Title: DG 16:0_16:1

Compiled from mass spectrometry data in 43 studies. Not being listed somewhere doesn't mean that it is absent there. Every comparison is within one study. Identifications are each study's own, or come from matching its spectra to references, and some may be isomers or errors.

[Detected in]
liver (Mus musculus) [7 studies]
blood plasma (Homo sapiens) [5 studies]
blood plasma (Mus musculus) [4 studies]
MIA PaCa-2 cells (Homo sapiens) [2 studies]
heart (Mus musculus) [2 studies]
brain (Mus musculus) [2 studies]
liver tumor (Mus musculus) [2 studies]
lung (Mus musculus) [2 studies]
17CM98 cells (Canis lupus familiaris) [1 study]
Abram cells (Canis lupus familiaris) [1 study]
Angus cells (Canis lupus familiaris) [1 study]
Bliley cells (Canis lupus familiaris) [1 study]
C2 cells (Canis lupus familiaris) [1 study]
CML10C2 cells (Canis lupus familiaris) [1 study]
CML6M cells (Canis lupus familiaris) [1 study]
CMT12 cells (Canis lupus familiaris) [1 study]
CMT27 cells (Canis lupus familiaris) [1 study]
CTAC cells (Canis lupus familiaris) [1 study]
Cindy-HSA cells (Canis lupus familiaris) [1 study]
D17 cells (Canis lupus familiaris) [1 study]
DH82 cells (Canis lupus familiaris) [1 study]
Den-HSA cells (Canis lupus familiaris) [1 study]
Gracie cells (Canis lupus familiaris) [1 study]
HMPOS cells (Canis lupus familiaris) [1 study]
Jones cells (Canis lupus familiaris) [1 study]
Kinsey cells (Canis lupus familiaris) [1 study]
McKinley cells (Canis lupus familiaris) [1 study]
Moresco cells (Canis lupus familiaris) [1 study]
Nike cells (Canis lupus familiaris) [1 study]
OS24 cells (Canis lupus familiaris) [1 study]
OSA8 cells (Canis lupus familiaris) [1 study]
PARKS cells (Canis lupus familiaris) [1 study]
SB cells (Canis lupus familiaris) [1 study]
STSA-1 cells (Canis lupus familiaris) [1 study]
Tyler1 cells (Canis lupus familiaris) [1 study]
Tyler2 cells (Canis lupus familiaris) [1 study]
Yamane cells (Canis lupus familiaris) [1 study]
head (Drosophila melanogaster) [1 study]
HEK293 cells (Homo sapiens) [1 study]
tongue (Homo sapiens) [1 study]
bone (Homo sapiens) [1 study]
A375 cells (Homo sapiens) [1 study]
umbilical cord blood plasma (Homo sapiens) [1 study]
U2OS cells (Homo sapiens) [1 study]
MCF-7 cells (Homo sapiens) [1 study]
T-47D cells (Homo sapiens) [1 study]
A549 cells (Homo sapiens) [1 study]
PANC-1 cells (Homo sapiens) [1 study]
blood (Homo sapiens) [1 study]
HT-1080 cells (Homo sapiens) [1 study]
adipocyte spheroids (Homo sapiens) [1 study]
white adipose tissue (Homo sapiens) [1 study]
adrenal gland (Mus musculus) [1 study]
ear skin (Mus musculus) [1 study]
eye (Mus musculus) [1 study]
kidney (Mus musculus) [1 study]
skeletal muscle (Mus musculus) [1 study]
small intestine (Mus musculus) [1 study]
testis (Mus musculus) [1 study]
white adipose tissue (Mus musculus) [1 study]
bone marrow-derived macrophages (Mus musculus) [1 study]
entorhinal cortex (Mus musculus) [1 study]
primary visual cortex (Mus musculus) [1 study]
blood serum (Mus musculus) [1 study]
lung (Mus musculus with Mycobacterium tuberculosis) [1 study]
adipose tissue (Mus musculus) [1 study]
inguinal adipose tissue (Mus musculus) [1 study]
perigonadal adipose tissue (Mus musculus) [1 study]
heart ventricle (Mus musculus) [1 study]
perigonadal white adipose tissue (Mus musculus) [1 study]
white adipose tissue (Myotis lucifugus) [1 study]
kidney (Rattus norvegicus) [1 study]
lung (Rattus norvegicus) [1 study]
liver (Rattus norvegicus) [1 study]

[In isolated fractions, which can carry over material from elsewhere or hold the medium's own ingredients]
SH-SY5Y cells, endolysosomes (Homo sapiens) [1 study]
skeletal muscle, mitochondria (Mus musculus) [1 study]
kidney cortex, mitochondria (Rattus norvegicus) [1 study]

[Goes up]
TLR2 ligand (48 h) vs untreated [bone marrow-derived macrophages from male C57BL/6J mice]: 3.5× (n=4)
TLR3 ligand (48 h) vs untreated [bone marrow-derived macrophages from male C57BL/6J mice]: 1.9× (n=4)
TLR4 ligand (48 h) vs untreated [bone marrow-derived macrophages from male C57BL/6J mice]: 4.5× (n=4)
TLR7 ligand (48 h) vs untreated [bone marrow-derived macrophages from male C57BL/6J mice]: 9.3× (n=4); this study has 4 more such comparisons
TLR2 ligand (24 h) vs untreated [bone marrow-derived macrophages differentiated in culture from C57BL/6J mice]: 1.9× (n=4)
TLR7 ligand (24 h) vs untreated [bone marrow-derived macrophages differentiated in culture from C57BL/6J mice]: 2.9× (n=4)
TLR9 ligand (24 h) vs untreated [bone marrow-derived macrophages differentiated in culture from C57BL/6J mice]: 2.6× (n=4)
TLR2 ligand (48 h) vs untreated [bone marrow-derived macrophages differentiated in culture from C57BL/6J mice]: 2.7× (n=4); this study has 2 more such comparisons
TLR2 ligand (48 h) vs untreated, wild type [bone marrow-derived macrophages from C57BL/6J mice]: 2.9× (n=4)
TLR2 ligand (48 h) vs untreated, TRIF knockout [bone marrow-derived macrophages from C57BL/6J mice]: 2.9× (n=4)
TLR3 ligand (48 h) vs untreated, TRIF knockout [bone marrow-derived macrophages from C57BL/6J mice]: 2.4× (n=4)
TLR4 ligand (48 h) vs untreated, TRIF knockout [bone marrow-derived macrophages from C57BL/6J mice]: 2.6× (n=3)
TLR2 ligand (48 h) vs untreated [bone marrow-derived macrophages from C57BL/6J mice]: 3.7× (n=4)
TLR4 ligand (48 h) vs untreated [bone marrow-derived macrophages from C57BL/6J mice]: 2.5× (n=4)
TLR7 ligand (48 h) vs untreated [bone marrow-derived macrophages from C57BL/6J mice]: 6.5× (n=4)
TLR9 ligand (48 h) vs untreated [bone marrow-derived macrophages from C57BL/6J mice]: 4.7× (n=4)
TLR4 ligand (48 h) vs untreated, in MyD88 knockout [bone marrow-derived macrophages from C57BL/6J mice]: 1.9× (n=4)
TLR4 ligand vs untreated [bone marrow-derived macrophages from C57BL/6J mice, wild-type]: 3.7× (n=4)
TLR4 ligand plus interferon-gamma vs untreated [bone marrow-derived macrophages from C57BL/6J mice, wild-type]: 1.8× (n=4)
interferon-gamma vs untreated, in IFNAR knockout cells [bone marrow-derived macrophages from C57BL/6J mice, IFNAR knockout]: 2× (n=4)
TLR4 ligand vs untreated, in IFNAR knockout cells [bone marrow-derived macrophages from C57BL/6J mice, IFNAR knockout]: 3.1× (n=4)
TLR4 ligand plus interferon-gamma vs untreated, in IFNAR knockout cells [bone marrow-derived macrophages from C57BL/6J mice, IFNAR knockout]: 2.8× (n=4)
Fads2 knockout vs wild type [liver of 8-10 week old male C57BL/6J mice]: 2.4× (n=3)
trans-fat diet vs control diet, 8 weeks [liver of male C57BL/6 mice at 8 weeks of diet]: 4× (n=6)
trans-fat diet vs control diet, 24 weeks [liver of male C57BL/6 mice at 24 weeks of diet]: 5.1× (n=6)
adipocyte-specific HSL knockout vs control [perigonadal white adipose tissue of adult mice]: 5.1× (n=4)

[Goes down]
NRF2 Neh4,5 mutant vs luciferase construct, both with doxycycline [human A549 lung cancer cells with doxycycline-inducible NRF2 shRNA and rescue construct]: 1.5× (n=4)
swim training (4 weeks) vs non-swimming [blood plasma of adult male FVB/N mice]: 1.5× (n=6)
high-fat diet for 10 weeks vs chow diet, both in adult mice [blood plasma of male C57BL/6 mice]: 2.1× (n=10)
TLR3 ligand (24 h) vs untreated [bone marrow-derived macrophages differentiated in culture from C57BL/6J mice]: 2.9× (n=4)
TLR4 ligand (24 h) vs untreated [bone marrow-derived macrophages differentiated in culture from C57BL/6J mice]: 2.2× (n=4)
giredestrant plus palbociclib (7 days) vs DMSO [human MCF-7 breast cancer cells]: 2.3× (n=4)
giredestrant plus palbociclib (7 days) vs DMSO [human T-47D breast cancer cells]: 2.6× (n=4)